== Sortilin-related receptor (Sorl1), Rattus norvegicus ==

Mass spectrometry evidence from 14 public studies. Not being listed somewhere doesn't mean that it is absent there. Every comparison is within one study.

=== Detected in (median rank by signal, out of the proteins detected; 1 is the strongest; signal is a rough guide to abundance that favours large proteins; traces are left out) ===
- INS-1E cells: rank 1300 of 10000 (1 study)
- INS-1 832/13 cells: rank 1100 of 3200 (1 study)
- urine: rank 1100 of 1900 (1 study)
- cerebellum molecular layer: rank 2400 of 5100 (1 study)
- kidney: rank 3000 of 7600 (2 studies)
- frontal cortex: rank 2500 of 4800 (1 study)
- spinal cord: rank 3300 of 6200 (3 studies, 2300 to 4100)
- neurointermediate lobe of pituitary: rank 3600 of 7400 (2 studies, 2700 to 4600)
- brain: rank 3500 of 6100 (2 studies, 2600 to 4500)
- submandibular gland: rank 3200 of 4700 (1 study)
- cerebellar white matter: rank 3400 of 4900 (1 study)

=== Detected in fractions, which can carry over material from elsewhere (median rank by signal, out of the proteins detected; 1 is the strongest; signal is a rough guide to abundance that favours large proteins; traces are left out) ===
- INS-1E cells, membranes: rank 800 of 9300 (1 study)
- INS-1E cells, nucleus: rank 1300 of 9300 (1 study)

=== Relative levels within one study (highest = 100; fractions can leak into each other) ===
- fractions of INS-1E cells: membranes 100, nucleus 81, whole 55, cytoplasm 12

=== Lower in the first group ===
- thapsigargin 200 nM (16 h) vs untreated, in rat INS-1E insulinoma cells: 3-fold (n=2)
- thapsigargin 200 nM (24 h) vs untreated, in rat INS-1E insulinoma cells: 5-fold (n=2)
- palmitate 0.4 mM (24 h) vs untreated, in rat INS-1E insulinoma cells: 1.5-fold (n=2)

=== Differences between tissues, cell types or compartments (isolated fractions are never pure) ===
- cytoplasm vs total lysate, in Rattus norvegicus INS-1E cells: 5.7-fold lower (n=3)